**oprI – Outer membrane lipoprotein OprI in Pseudomonas putida**

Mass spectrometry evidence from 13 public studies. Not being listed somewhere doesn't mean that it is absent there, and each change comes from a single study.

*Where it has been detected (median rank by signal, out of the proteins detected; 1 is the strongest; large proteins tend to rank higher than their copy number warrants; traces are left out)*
  cultured cells: #96 of 2000 (13 studies, middle half 75 to 230)

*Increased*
  Pseudomonas putida KT2440 wild-type strain cultures | acetate vs glucose as carbon source | 1.8-fold (n=3)
  Pseudomonas putida KT2440 engineered strain 2595 | 24 h vs 8 h in deepwell plates | 1.5-fold (n=3)
  Pseudomonas putida KT2440 engineered strain 2595 | 48 h vs 8 h in deepwell plates | 1.7-fold (n=3)
  Pseudomonas putida KT2440 engineered strain 2595 | 48 h vs 8 h in tubes | 1.6-fold (n=3)
  Pseudomonas putida KT2440 cells in early exponential growth | 0.2 mM NaF vs no NaF in crcB deletion | 1.9-fold (n=3)